Title: TG O-54:4

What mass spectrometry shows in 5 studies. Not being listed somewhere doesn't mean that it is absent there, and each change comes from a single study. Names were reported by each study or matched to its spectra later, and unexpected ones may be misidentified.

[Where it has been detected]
blood plasma (Homo sapiens)	1 study
HT-1080 cells (Homo sapiens)	1 study
heart ventricle (Mus musculus)	1 study
blood plasma (Mus musculus)	1 study

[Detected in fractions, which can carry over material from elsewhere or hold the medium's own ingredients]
skeletal muscle, mitochondria (Homo sapiens)	1 study
kidney cortex, mitochondria (Rattus norvegicus)	1 study

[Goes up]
blood plasma of 26-week-old female mice; alkylglycerol diet vs standard chow, in dilated cardiomyopathy: 14× (n=7)
blood plasma of 26-week-old female mice; alkylglycerol diet vs standard chow, in non-transgenic mice: 18× (n=11)
blood plasma of 26-week-old male mice; alkylglycerol diet vs standard chow, in dilated cardiomyopathy: 3.6× (n=8)
ventricles of 26-week-old female mice; alkylglycerol diet vs standard chow, in dilated cardiomyopathy: 37× (n=7)
ventricles of 26-week-old female mice; alkylglycerol diet vs standard chow, in non-transgenic mice: 41× (n=11)
ventricles of 26-week-old male mice; alkylglycerol diet vs standard chow, in dilated cardiomyopathy: 17× (n=8)
ventricles of 26-week-old male mice; alkylglycerol diet vs standard chow, in non-transgenic mice: 32× (n=7)

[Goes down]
ventricles of 26-week-old female mice; dilated cardiomyopathy vs non-transgenic, both on standard chow: 2× (n=8)